Seed proteins of waxy Sorghum bicolor GJH1 compared with BTx623 at 22 days after anthesis [1-384 of 1152]

Whole developing seeds of the waxy ('rice') sorghum GJH1 and the reference cultivar BTx623 were compared at 22 days after flowering, during grain filling. Waxy sorghum has a defective granule-bound starch synthase and so makes almost no amylose. Proteins were quantified by label-free data-independent acquisition against the BTx623 reference proteome.

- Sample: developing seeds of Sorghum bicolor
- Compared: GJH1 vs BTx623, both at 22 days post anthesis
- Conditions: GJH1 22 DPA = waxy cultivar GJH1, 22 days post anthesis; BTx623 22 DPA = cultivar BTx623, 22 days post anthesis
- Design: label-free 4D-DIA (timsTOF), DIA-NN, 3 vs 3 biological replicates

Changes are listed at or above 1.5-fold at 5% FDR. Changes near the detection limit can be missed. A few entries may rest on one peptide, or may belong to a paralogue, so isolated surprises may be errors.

Of 6873 proteins compared, 584 were higher and 568 lower in “GJH1 22 DPA” than in “BTx623 22 DPA”.

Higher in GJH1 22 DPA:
gene,protein,fold,replicates agreeing
SORBI_3006G227100,NAD-dependent epimerase/dehydratase domain-containing protein,39×,3/3
SORBI_3007G210400,Lipoxygenase,35×,3/3
SORBI_3005G110000,Bifunctional inhibitor/plant lipid transfer protein/seed storage helical domain-containing protein,26×,3/3
SORBI_3005G136450,chalcone synthase,22×,3/3
SORBI_3008G184000,Peptidase A1 domain-containing protein,17×,3/3
SORBI_3008G030100,Chalcone-flavonone isomerase family protein,12×,3/3
SORBI_3006G148800,Phenylalanine ammonia-lyase,11×,3/3
SORBI_3005G074700,Bifunctional inhibitor/plant lipid transfer protein/seed storage helical domain-containing protein,9.8×,3/3
SORBI_3007G154800,Carbonic anhydrase,9.2×,3/3
SORBI_3005G082700,Enoyl reductase (ER) domain-containing protein,8.8×,3/3
SORBI_3004G220300,Phenylalanine ammonia-lyase,8.2×,3/3
SORBI_3004G197000,Glycine-rich protein,8.2×,3/3
SORBI_3003G437300,Sulfotransferase,7.8×,3/3
SORBI_3010G023600,VWFA domain-containing protein,7.5×,3/3
SORBI_3004G006100,Cytochrome P450,7.4×,3/3
SORBI_3001G400900,Bet v I/Major latex protein domain-containing protein,7.4×,3/3
SORBI_3003G244600,chitinase,6.8×,3/3
SORBI_3005G215601,Bowman-Birk serine protease inhibitors family domain-containing protein,6.6×,3/3
SORBI_3001G351000,Phospho-2-dehydro-3-deoxyheptonate aldolase,6.5×,3/3
SORBI_3003G422000,"Beta-1,3-glucanase",6.5×,3/3
SORBI_3005G177600,GH18 domain-containing protein,6.3×,3/3
SORBI_3001G249600,Glutathione S-transferase,6.2×,3/3
SORBI_3010G261200,Bifunctional inhibitor/plant lipid transfer protein/seed storage helical domain-containing protein,6.1×,3/3
SORBI_3008G184100,Peptidase A1 domain-containing protein,5.9×,3/3
SORBI_3005G084300,GH18 domain-containing protein,5.8×,3/3
SORBI_3001G400700,Bet v I/Major latex protein domain-containing protein,5.7×,3/3
SORBI_3007G001600,Uncharacterized protein,5.7×,3/3
SORBI_3004G354600,DUF6817 domain-containing protein,5.6×,3/3
SORBI_3001G166500,Fe2OG dioxygenase domain-containing protein,5.5×,3/3
SORBI_3001G514200,glutathione transferase,5.5×,3/3
SORBI_3002G172700,glucose-6-phosphate 1-epimerase,5.5×,3/3
SORBI_3005G211500,Fibronectin type III-like domain-containing protein,5.3×,3/3
SORBI_3003G337400,trans-cinnamate 4-monooxygenase,5.3×,3/3
SORBI_3001G030600,Glycosyltransferase,5×,3/3
SORBI_3010G246600,Xyloglucan endotransglucosylase/hydrolase,5×,3/3
SORBI_3009G233800,Uncharacterized protein ycf23,4.9×,3/3
SORBI_3001G473200,Bifunctional inhibitor/plant lipid transfer protein/seed storage helical domain-containing protein,4.9×,3/3
SORBI_3009G017732,GST N-terminal domain-containing protein,4.7×,3/3
SORBI_3002G328300,X8 domain-containing protein,4.6×,3/3
SORBI_3005G206100,Uncharacterized protein,4.5×,3/3
SORBI_3005G148600,Bowman-Birk serine protease inhibitors family domain-containing protein,4.5×,3/3
SORBI_3005G116000,Bifunctional inhibitor/plant lipid transfer protein/seed storage helical domain-containing protein,4.4×,3/3
SORBI_3002G430500,Phosphoinositide phospholipase C,4.4×,3/3
SORBI_3005G222200,ATP citrate synthase,4.4×,3/3
SORBI_3005G050200,Abscisic stress ripening,4.3×,3/3
SORBI_3003G295300,Uncharacterized protein,4.3×,3/3
PR10,Pathogenesis-related protein 10b,4.3×,3/3
SORBI_3002G271800,HpcH/HpaI aldolase/citrate lyase domain-containing protein,4.3×,3/3
SORBI_3001G022400,Late embryogenesis abundant protein LEA-2 subgroup domain-containing protein,4.2×,3/3
SORBI_3008G184400,Peptidase A1 domain-containing protein,4×,3/3
SORBI_3005G122300,Uncharacterized protein,3.8×,3/3
SORBI_3009G043500,Sulfite oxidase,3.7×,2/2
SORBI_3002G050400,Bifunctional inhibitor/plant lipid transfer protein/seed storage helical domain-containing protein,3.7×,3/3
SORBI_3001G514400,glutathione transferase,3.7×,3/3
SORBI_3007G194800,Lipase,3.6×,3/3
SORBI_3001G231600,Ketoreductase domain-containing protein,3.6×,3/3
SORBI_3007G137700,Uncharacterized protein,3.6×,3/3
SORBI_3007G003500,Uncharacterized protein,3.6×,3/3
SORBI_3007G192500,Uncharacterized protein,3.6×,3/3
SORBI_3001G012000,4-hydroxyphenylacetaldehyde oxime monooxygenase,3.6×,3/3
SORBI_3001G431200,Galactose oxidase-like Early set domain-containing protein,3.6×,3/3
SORBI_3002G396600,DUF679 domain membrane protein 2,3.5×,3/3
SORBI_3007G140700,NADP-dependent glyceraldehyde-3-phosphate dehydrogenase,3.5×,3/3
SORBI_3009G154200,Uncharacterized protein,3.5×,3/3
SORBI_3002G353300,Geranylgeranyl diphosphate synthase,3.5×,3/3
SORBI_3004G303200,Cytochrome b561 domain-containing protein,3.5×,3/3
SORBI_3009G178200,NADH-cytochrome b5 reductase,3.5×,3/3
SORBI_3006G064400,Desiccation-related protein PCC13-62,3.5×,3/3
SORBI_3003G005800,Salt stress root protein RS1,3.4×,3/3
SORBI_3002G324000,Isocitrate lyase,3.4×,3/3
SORBI_3001G349800,Phospholipase D,3.4×,3/3
SORBI_3008G064000,Bifunctional inhibitor/plant lipid transfer protein/seed storage helical domain-containing protein,3.4×,3/3
SORBI_3008G019700,Uncharacterized protein,3.4×,3/3
SORBI_3003G230900,Flavanone 4-reductase,3.4×,3/3
SORBI_3001G174700,beta-aspartyl-peptidase,3.4×,3/3
SORBI_3006G200000,RRM domain-containing protein,3.3×,3/3
SORBI_3001G028200,RNA helicase,3.3×,3/3
SORBI_3010G175800,Glutathione S-transferase,3.3×,3/3
SORBI_3006G274200,Peptidase A1 domain-containing protein,3.3×,3/3
SORBI_3002G395300,Alpha/beta hydrolase fold-3 domain-containing protein,3.3×,3/3
SORBI_3009G010000,Uncharacterized protein,3.3×,3/3
SORBI_3010G077000,non-specific serine/threonine protein kinase,3.3×,3/3
SORBI_3004G321800,Uncharacterized protein,3.2×,3/3
SORBI_3006G256100,DM2 domain-containing protein,3.2×,3/3
SORBI_3002G055600,GH18 domain-containing protein,3.2×,3/3
SORBI_3009G046600,Stress-related protein,3.2×,3/3
SORBI_3002G422500,Uncharacterized protein,3.1×,3/3
SORBI_3003G184900,AB hydrolase-1 domain-containing protein,3.1×,3/3
SORBI_3010G069700,Cytochrome P450,3.1×,3/3
SORBI_3006G089700,Bifunctional inhibitor/plant lipid transfer protein/seed storage helical domain-containing protein,3.1×,3/3
SORBI_3006G157900,C2 domain-containing protein,3.1×,3/3
SORBI_3005G024700,Major facilitator superfamily (MFS) profile domain-containing protein,3.1×,3/3
SORBI_3009G114000,"4-hydroxy-7-methoxy-3-oxo-3,4-dihydro-2H-1,4-benzoxazin-2-yl glucosidebeta-D-glucosidase",3.1×,3/3
SORBI_3004G357600,Sucrose synthase,3.1×,3/3
SORBI_3002G140300,Phytocyanin domain-containing protein,3×,3/3
SORBI_3010G002000,glycine--tRNA ligase,3×,3/3
SORBI_3004G294500,Uncharacterized protein,3×,3/3
SORBI_3010G190800,Alpha-L-arabinofuranosidase B arabinose-binding domain-containing protein,3×,3/3
SORBI_3004G179300,Chloride channel protein,3×,3/3
SORBI_3001G480700,Plasma membrane ATPase,3×,3/3
SORBI_3006G244400,Aspergillus nuclease S1,3×,3/3
SORBI_3009G101100,CRAL-TRIO domain-containing protein,3×,2/2
SORBI_3001G324600,Cystatin domain-containing protein,2.9×,3/3
SORBI_3002G211300,Alanine aminotransferase 2,2.9×,3/3
SORBI_3004G300701,Leucine-rich repeat-containing N-terminal plant-type domain-containing protein,2.9×,3/3
SORBI_3002G215800,Copper transport protein,2.9×,3/3
SORBI_3002G197500,Dihydrolipoamide acetyltransferase component of pyruvate dehydrogenase complex,2.9×,3/3
SORBI_3005G126200,Uncharacterized protein,2.9×,2/2
SORBI_3001G209300,Secretory protein,2.9×,3/3
SORBI_3005G099000,GH18 domain-containing protein,2.9×,3/3
SORBI_3005G024300,Calmodulin-like protein 1,2.9×,3/3
SORBI_3002G160400,Glucose-1-phosphate adenylyltransferase,2.8×,3/3
SORBI_3001G500000,FAD-binding domain-containing protein,2.8×,3/3
SORBI_3001G531400,"Riboflavin biosynthesis protein PYRD, chloroplastic",2.8×,3/3
SORBI_3004G156800,Pseudouridine synthase RsuA/RluA-like domain-containing protein,2.8×,2/2
SORBI_3010G170300,"4-hydroxy-7-methoxy-3-oxo-3,4-dihydro-2H-1,4-benzoxazin-2-yl glucosidebeta-D-glucosidase",2.8×,3/3
SORBI_3006G010400,tRNA-dihydrouridine(47) synthase [NAD(P)(+)],2.8×,3/3
SORBI_3001G472000,Amine oxidase domain-containing protein,2.8×,3/3
SORBI_3009G164100,E2 ubiquitin-conjugating enzyme,2.8×,3/3
SORBI_3002G189600,J domain-containing protein,2.8×,2/2
SORBI_3003G069500,4-hydroxy-4-methyl-2-oxoglutarate aldolase,2.8×,3/3
SORBI_3003G383900,Bet v I/Major latex protein domain-containing protein,2.8×,2/2
SORBI_3007G059400,Uncharacterized protein,2.7×,3/3
SORBI_3003G018800,Uncharacterized protein,2.7×,3/3
SORBI_3003G024700,Peroxidase,2.7×,3/3
SORBI_3003G393200,Hydroxyproline O-arabinosyltransferase-like domain-containing protein,2.7×,3/3
SAI,Soluble acid invertase,2.7×,3/3
SORBI_3003G442500,Glycosyltransferase 2-like domain-containing protein,2.7×,3/3
SORBI_3001G361600,Protein groES,2.6×,3/3
SORBI_3002G207300,Senescence-associated protein,2.6×,3/3
SORBI_3006G258300,cysteine dioxygenase,2.6×,3/3
SORBI_3007G222600,FAS1 domain-containing protein,2.6×,3/3
SORBI_3007G101300,Cardiolipin synthase N-terminal domain-containing protein,2.6×,3/3
SORBI_3002G078500,Bifunctional inhibitor/plant lipid transfer protein/seed storage helical domain-containing protein,2.6×,3/3
SORBI_3002G153500,Ras-related protein RGP1,2.6×,3/3
SORBI_3009G208300,Leucine-rich repeat-containing N-terminal plant-type domain-containing protein,2.6×,3/3

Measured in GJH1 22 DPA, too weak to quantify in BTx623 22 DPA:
gene,name,replicates detected
SORBI_3006G227000,NAD-dependent epimerase/dehydratase domain-containing protein,3/3
SORBI_3004G000700,Fe2OG dioxygenase domain-containing protein,3/3
SORBI_3004G081100,Arf-GAP domain-containing protein,3/3
SORBI_3002G317500,protein-serine/threonine phosphatase,3/3
SORBI_3008G171600,Protein DETOXIFICATION,3/3
SORBI_3010G070900,Meiosis 5,3/3
SORBI_3001G327500,Orotidine 5'-phosphate decarboxylase domain-containing protein,3/3
SORBI_3005G003200,Asparagine synthetase [glutamine-hydrolyzing],3/3
SORBI_3002G278800,Uncharacterized protein,3/3
SORBI_3009G009400,Uncharacterized protein,3/3
SORBI_3008G035400,Stress-response A/B barrel domain-containing protein,3/3
SORBI_3009G009600,Uncharacterized protein,3/3
SORBI_3005G136200,chalcone synthase,3/3
SORBI_3003G075901,Uncharacterized protein,3/3
SORBI_3010G010600,Uncharacterized protein,3/3
SORBI_3010G222400,BTB domain-containing protein,3/3
SORBI_3004G280800,Tan1-b,3/3
SORBI_3003G061200,5'-nucleotidase,3/3
SORBI_3003G411100,Omega-hydroxypalmitate O-feruloyl transferase,3/3
SORBI_3003G062900,Carboxypeptidase,3/3
SORBI_3004G324900,UVR domain-containing protein,3/3
SORBI_3008G090800,Laccase,3/3
SORBI_3002G041400,Uncharacterized protein,3/3
SORBI_3001G337400,Phosphatidylinositol-specific phospholipase C X domain-containing protein,3/3
SORBI_3004G095500,Cytochrome P450 711A1,3/3
SORBI_3009G088200,Sugar phosphate transporter domain-containing protein,3/3
SORBI_3008G017300,non-reducing end alpha-L-arabinofuranosidase,3/3
SORBI_3001G310300,glutathione transferase,3/3
SORBI_3008G039100,SAC domain-containing protein,3/3
SORBI_3002G380800,"Chlorophyll a-b binding protein, chloroplastic",3/3
SORBI_3009G027800,Phosphoinositide phospholipase C,3/3
SORBI_3001G205700,AB hydrolase-1 domain-containing protein,3/3
SORBI_3004G037000,aspartate--tRNA ligase,3/3
SORBI_3001G447200,Inositol-tetrakisphosphate 1-kinase,3/3
SORBI_3002G005100,Dirigent protein,3/3
SORBI_3004G191000,Glycosyltransferase,3/3
SORBI_3005G224900,GH18 domain-containing protein,3/3
SORBI_3006G153700,CN hydrolase domain-containing protein,3/3
SORBI_3006G102800,Major facilitator superfamily (MFS) profile domain-containing protein,3/3
SORBI_3006G267000,Late embryogenesis abundant protein LEA-2 subgroup domain-containing protein,3/3

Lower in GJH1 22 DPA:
gene,name,fold,replicates agreeing
SORBI_3005G184500,Alpha kafirin,120×,2/2
131L1.8,"Starch synthase, chloroplastic/amyloplastic",100×,3/3
SORBI_3001G101200,Uncharacterized protein,36×,3/3
SORBI_3009G234600,"Chlorophyll a-b binding protein, chloroplastic",9.6×,3/3
SORBI_3005G223000,Knottin scorpion toxin-like domain-containing protein,9.5×,3/3
SORBI_3001G044800,galactinol--sucrose galactosyltransferase,8.9×,2/2
SORBI_3006G005600,Histidine kinase/HSP90-like ATPase domain-containing protein,8.9×,3/3
SORBI_3010G088700,Uncharacterized protein,8.5×,2/2
SORBI_3008G082300,Knottins-like domain-containing protein,7.2×,2/2
SORBI_3007G027200,Glycosyltransferase,7×,2/2
SORBI_3007G068500,Tyrosinase copper-binding domain-containing protein,6.4×,2/2
SORBI_3003G414600,Thiamine pyrophosphokinase,6.2×,2/2
SORBI_3004G007500,hydroperoxide dehydratase,5.9×,2/2
SORBI_3007G227000,GTP cyclohydrolase II,5.6×,3/3
SORBI_3001G177000,"Chlorophyll a-b binding protein, chloroplastic",5.5×,3/3
SORBI_3001G374600,Desiccation-related protein PCC13-62,5.5×,3/3
SORBI_3009G231500,DUF679 domain membrane protein 7,5.4×,3/3
SORBI_3003G415300,Knottins-like domain-containing protein,5.4×,3/3
SORBI_3005G189800,Knottin scorpion toxin-like domain-containing protein,5.2×,2/2
SORBI_3002G030200,23 kDa subunit of oxygen evolving system of photosystem II,4.8×,3/3
SORBI_3007G187100,Uncharacterized protein,4.8×,3/3
SORBI_3004G056900,"Chlorophyll a-b binding protein, chloroplastic",4.7×,3/3
SORBI_3010G241000,33 kDa subunit of oxygen evolving system of photosystem II,4.7×,3/3
SORBI_3010G000500,Plastocyanin,4.7×,3/3
petD,Cytochrome b6-f complex subunit 4,4.7×,3/3
rbcL,Ribulose bisphosphate carboxylase large chain,4.4×,3/3
SORBI_3004G171500,BHLH domain-containing protein,4.4×,3/3
SORBI_3005G080800,Knottin scorpion toxin-like domain-containing protein,4.4×,2/2
SORBI_3002G329600,Uncharacterized protein,4.3×,3/3
SORBI_3002G087500,Ribosome-inactivating protein,4.3×,3/3
SORBI_3001G070500,Photosystem I reaction center subunit III,4.3×,3/3
RBCS,"Ribulose bisphosphate carboxylase small subunit, chloroplastic",4.3×,3/3
SORBI_3007G071500,"Photosystem II 10 kDa polypeptide, chloroplastic",4.2×,3/3
SORBI_3004G193400,"Photosystem II 5 kDa protein, chloroplastic",4.2×,3/3
SORBI_3009G040900,Sucrose-phosphatase,4.1×,2/2
SORBI_3002G338000,"Chlorophyll a-b binding protein, chloroplastic",4.1×,3/3
SORBI_3009G023700,Uncharacterized protein,4.1×,2/2
SORBI_3009G161100,NADP-dependent oxidoreductase domain-containing protein,4.1×,2/2
SORBI_3005G087000,"Chlorophyll a-b binding protein, chloroplastic",4.1×,3/3
SORBI_3003G395000,Cysteine proteinase,4×,3/3
psbB,Photosystem II CP47 reaction center protein,4×,3/3
SORBI_3006G264201,"Chlorophyll a-b binding protein, chloroplastic",4×,3/3
SORBI_3002G082000,Nitrile-specifier protein 5,3.9×,3/3
SORBI_3003G170300,NADH dehydrogenase [ubiquinone] 1 alpha subcomplex subunit 6,3.9×,2/2
k2g,Gamma-kafirin,3.9×,3/3
SORBI_3009G032600,Peroxidase,3.9×,3/3
SORBI_3007G200600,C2H2-type domain-containing protein,3.8×,2/2
SORBI_3007G040900,Embryo surrounding factor 1 brassicaceae domain-containing protein,3.8×,3/3
psaC,Photosystem I iron-sulfur center,3.8×,3/3
SORBI_3009G104600,Late embryogenesis abundant protein,3.8×,3/3
SORBI_3002G304900,Ribosomal protein L15,3.7×,3/3
SORBI_3004G078600,Lipoxygenase,3.7×,3/3
SORBI_3009G033500,Peroxidase,3.7×,3/3
SORBI_3001G301500,Uncharacterized protein,3.7×,3/3
SORBI_3009G072100,C3H1-type domain-containing protein,3.7×,2/2
SORBI_3006G105900,Glyceraldehyde-3-phosphate dehydrogenase,3.7×,3/3
SORBI_3004G357700,Uncharacterized protein,3.6×,2/2
SORBI_3005G086400,Uncharacterized protein,3.6×,3/3
SORBI_3002G333700,Pterin-binding domain-containing protein,3.6×,3/3
SORBI_3001G527000,PsbP C-terminal domain-containing protein,3.5×,3/3
psbA,Photosystem II protein D1,3.5×,3/3
SORBI_3004G228900,SHSP domain-containing protein,3.5×,3/3
SORBI_3006G097000,Peptidase A1 domain-containing protein,3.5×,2/2
SORBI_3010G189300,"Chlorophyll a-b binding protein, chloroplastic",3.4×,3/3
SORBI_3010G044900,Esterase,3.4×,3/3
SORBI_3001G347901,Ribosomal protein L37,3.4×,3/3
SORBI_3002G164400,Alpha/beta hydrolase fold-3 domain-containing protein,3.4×,3/3
SORBI_3007G136900,"Chlorophyll a-b binding protein, chloroplastic",3.4×,3/3
psaA,Photosystem I P700 chlorophyll a apoprotein A1,3.3×,3/3
SORBI_3002G119500,Uncharacterized protein,3.3×,3/3
SORBI_3010G166100,40S ribosomal protein S24,3.3×,3/3
SORBI_3002G089500,Knottins-like domain-containing protein,3.3×,3/3
SORBI_3008G037000,Purple acid phosphatase,3.3×,3/3
SORBI_3003G052500,"Photosystem I reaction center subunit XI, chloroplastic",3.3×,3/3
SORBI_3002G288300,"Chlorophyll a-b binding protein, chloroplastic",3.2×,3/3
SORBI_3005G036100,2-carboxy-D-arabinitol-1-phosphatase,3.2×,3/3
SORBI_3001G336050,Uncharacterized protein,3.2×,3/3
SORBI_3010G129300,Peptidase A1 domain-containing protein,3.2×,3/3
psbD,Photosystem II D2 protein,3.2×,3/3
psbC,Photosystem II CP43 reaction center protein,3.2×,3/3
SORBI_3010G054800,Hydrophobic seed protein domain-containing protein,3.2×,3/3
psaB,Photosystem I P700 chlorophyll a apoprotein A2,3.1×,3/3
SORBI_3008G068900,Uncharacterized protein,3.1×,2/2
SORBI_3004G272100,Phosphoribulokinase,3.1×,3/3
SORBI_3002G078700,Bifunctional inhibitor/plant lipid transfer protein/seed storage helical domain-containing protein,3.1×,3/3
SORBI_3008G159000,Uncharacterized protein,3.1×,3/3
SORBI_3001G216400,Flotillin-like,3.1×,2/2
SORBI_3009G254200,DYW domain-containing protein,3.1×,2/2
SORBI_3001G130301,Small ribosomal subunit protein eS21,3.1×,3/3
SORBI_3008G001400,Uncharacterized protein,3.1×,2/2
psbF,Cytochrome b559 subunit beta,3.1×,3/3
psbE,Cytochrome b559 subunit alpha,3×,3/3
SORBI_3004G099900,Early nodulin 93,3×,2/2
SORBI_3001G081800,Uncharacterized protein,3×,3/3
SORBI_3001G518700,Knottins-like domain-containing protein,3×,3/3
SORBI_3001G472800,Inositol-3-phosphate synthase,3×,3/3
SORBI_3001G527100,Large ribosomal subunit protein uL11c,3×,3/3
SORBI_3010G149300,E2 ubiquitin-conjugating enzyme,3×,3/3
SORBI_3006G199000,Bet v I/Major latex protein domain-containing protein,2.9×,3/3
SORBI_3009G130700,TPM domain-containing protein,2.9×,3/3
SORBI_3010G248301,"Choline monooxygenase, chloroplastic",2.9×,2/2
SORBI_3007G217300,SHSP domain-containing protein,2.9×,3/3
SORBI_3003G287500,Glycosyltransferase,2.9×,2/2
SORBI_3006G204000,Plant heme peroxidase family profile domain-containing protein,2.9×,3/3
SORBI_3004G155400,Uncharacterized protein,2.9×,3/3
SORBI_3008G182100,Embryo surrounding factor 1 brassicaceae domain-containing protein,2.9×,3/3
SORBI_3002G162100,Knottin scorpion toxin-like domain-containing protein,2.8×,3/3
SORBI_3008G168400,Uncharacterized protein,2.8×,3/3
SORBI_3006G147200,dCTP pyrophosphatase 1,2.8×,3/3
SORBI_3001G046900,"Photosystem I reaction center subunit II, chloroplastic",2.8×,3/3
SORBI_3009G104500,Em protein,2.8×,3/3
SORBI_3006G173600,Serine racemase,2.8×,3/3
SORBI_3010G245800,Peroxidase,2.8×,3/3
SORBI_3001G046100,Small ribosomal subunit protein uS5,2.8×,3/3
SORBI_3001G136500,Uncharacterized protein,2.8×,3/3
SORBI_3003G058900,Transcription initiation factor TFIID subunit 15b,2.7×,3/3
SORBI_3001G519800,Glyceraldehyde-3-phosphate dehydrogenase,2.7×,3/3
SORBI_3003G362400,G10 protein,2.7×,3/3
SORBI_3001G310500,Strictosidine synthase conserved region domain-containing protein,2.7×,3/3
SORBI_3004G139700,Uncharacterized protein,2.7×,3/3
SORBI_3003G233100,Glycosyltransferase,2.7×,2/2
SORBI_3006G041000,Enoyl reductase (ER) domain-containing protein,2.7×,3/3
SORBI_3002G010200,C2 domain-containing protein,2.7×,3/3
SORBI_3010G072900,thioredoxin-dependent peroxiredoxin,2.6×,3/3
SORBI_3005G141500,Secreted protein,2.6×,3/3
SORBI_3010G162000,Peroxidase,2.6×,3/3
SORBI_3002G352100,"Chlorophyll a-b binding protein, chloroplastic",2.6×,2/2
SORBI_3001G330000,AB hydrolase-1 domain-containing protein,2.6×,3/3
SORBI_3005G127000,Uncharacterized protein,2.6×,3/3
SORBI_3003G434900,RING-type domain-containing protein,2.6×,3/3
SORBI_3002G274900,Uncharacterized protein,2.6×,3/3
SORBI_3009G253400,Hyaluronan/mRNA-binding protein domain-containing protein,2.6×,3/3
SORBI_3001G491000,ribulose-phosphate 3-epimerase,2.5×,3/3
SORBI_3009G191200,40S ribosomal protein S15,2.5×,2/2
SORBI_3001G515700,Uncharacterized protein,2.5×,3/3
SORBI_3003G266600,phosphoethanolamine N-methyltransferase,2.5×,3/3

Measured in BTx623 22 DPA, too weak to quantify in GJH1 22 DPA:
symbol,protein name,replicates detected
SORBI_3010G041900,Dehydrin,3/3
SORBI_3001G396900,Uncharacterized protein,3/3
SORBI_3001G309732,Uncharacterized protein,3/3
SORBI_3004G324300,Uncharacterized protein,3/3
SORBI_3003G226300,Neutral ceramidase,3/3
SORBI_3005G218500,Dirigent protein,3/3
SORBI_3004G249400,3-ketoacyl-CoA synthase,3/3
SORBI_3009G083600,EF-hand domain-containing protein,3/3
SORBI_3007G134000,14-3-3 domain-containing protein,3/3
SORBI_3001G382100,"Photosystem II repair protein PSB27-H1, chloroplastic",3/3
SORBI_3003G228000,Cytochrome P450,3/3
SORBI_3009G251600,Cytochrome c oxidase subunit Vb,3/3
SORBI_3010G221400,Core Histone H2A/H2B/H3 domain-containing protein,3/3
SORBI_3009G070800,Acid phosphatase,3/3
SORBI_3003G343200,Bacterial surface antigen (D15) domain-containing protein,3/3
SORBI_3001G143700,Cupin type-1 domain-containing protein,3/3
SORBI_3003G187100,Glutathione S-transferase,3/3
SORBI_3003G209800,"Chlorophyll a-b binding protein, chloroplastic",3/3
SORBI_3007G206100,Uncharacterized protein,3/3
SORBI_3001G186401,DUF1618 domain-containing protein,3/3
SORBI_3002G078100,PROP1-like PPR domain-containing protein,3/3
SORBI_3004G324800,Uncharacterized protein,3/3
SORBI_3003G415200,Knottins-like domain-containing protein,3/3
SORBI_3008G103800,Uncharacterized protein,3/3
SORBI_3002G288900,DUF1618 domain-containing protein,3/3
SORBI_3003G094800,Pectin acetylesterase,3/3
SORBI_3007G075301,Knottins-like domain-containing protein,3/3
SORBI_3006G086700,RING-type E3 ubiquitin transferase,3/3
SORBI_3004G113700,C3H1-type domain-containing protein,3/3
SORBI_3002G392000,Peroxidase,3/3
SORBI_3003G415600,Knottins-like domain-containing protein,3/3
SORBI_3008G137700,Factor of DNA methylation 1-5/IDN2 domain-containing protein,3/3
SORBI_3010G072000,Probable cinnamyl alcohol dehydrogenase,3/3
SORBI_3002G366100,NAD-dependent epimerase/dehydratase domain-containing protein,3/3
SORBI_3004G105800,Peroxidase,3/3
SORBI_3007G170500,O-methyltransferase domain-containing protein,3/3
SORBI_3010G255600,Maintenance of Photosystem II under High light 2 C-terminal domain-containing protein,3/3
SORBI_3008G181600,Thaumatin-like protein,3/3
SORBI_3001G029600,Uncharacterized protein,3/3
SORBI_3008G062500,Glycine cleavage system H protein,3/3
SORBI_3001G149600,Co-chaperone protein p23,3/3
SORBI_3001G143900,Uncharacterized protein,3/3
SORBI_3003G312300,homocysteine S-methyltransferase,3/3
SORBI_3005G003400,Uncharacterized protein,3/3
SORBI_3006G010100,Terpene synthase,3/3
SORBI_3003G075100,Mitochondrial glycoprotein,3/3
SORBI_3002G244600,Ubiquitin-like domain-containing protein,3/3
SORBI_3007G127900,FLZ-type domain-containing protein,3/3
SORBI_3008G139900,Uncharacterized protein,3/3
SORBI_3006G130300,phosphoglycolate phosphatase,3/3
SORBI_3003G107300,Uncharacterized protein,3/3
SORBI_3001G181700,Uncharacterized protein,3/3
SORBI_3005G101900,O-methyltransferase domain-containing protein,3/3
SORBI_3003G385900,Lipoxygenase,3/3
SORBI_3002G088600,Glucose-1-phosphate adenylyltransferase,3/3
SORBI_3002G095000,Knottin scorpion toxin-like domain-containing protein,3/3
SORBI_3008G171000,MPBQ/MBSQ family SAM-binding methyltransferase profile domain-containing protein,3/3
SORBI_3008G032900,U3 small nucleolar RNA-associated protein 25,3/3
SORBI_3003G345000,non-specific serine/threonine protein kinase,3/3
SORBI_3003G419900,Photosystem II reaction center Psb28 protein,3/3
SORBI_3009G229700,Photosystem I reaction center subunit VI,3/3
rps15-A,Small ribosomal subunit protein uS15c,3/3
SORBI_3009G116766,AB hydrolase-1 domain-containing protein,3/3
SORBI_3004G199500,Folate receptor-like domain-containing protein,3/3
SORBI_3009G191801,Uncharacterized protein,3/3
SORBI_3007G153600,HVA22-like protein,3/3
SORBI_3005G122000,Uncharacterized protein,3/3
SORBI_3009G100300,Uncharacterized protein,3/3
SORBI_3004G263300,Pentacotripeptide-repeat region of PRORP domain-containing protein,3/3
SORBI_3003G285900,Pathogen-related protein,3/3
SORBI_3003G136800,Charged multivesicular body protein 7,3/3
SORBI_3001G339500,Uncharacterized protein,3/3

A chloroplastic/amyloplastic starch synthase, probably the granule-bound form, is far lower in GJH1, matching its waxy starch. GJH1 has more flavonoid-pathway enzymes (chalcone synthase, chalcone isomerase, phenylalanine ammonia-lyase) and more defence proteins such as chitinases, beta-1,3-glucanase and Bet v I-family proteins. GJH1 also shows less alpha-kafirin and fewer photosynthetic proteins. Because identifications rely on BTx623 sequences, polymorphic proteins such as kafirins may look lower in GJH1 than they really are.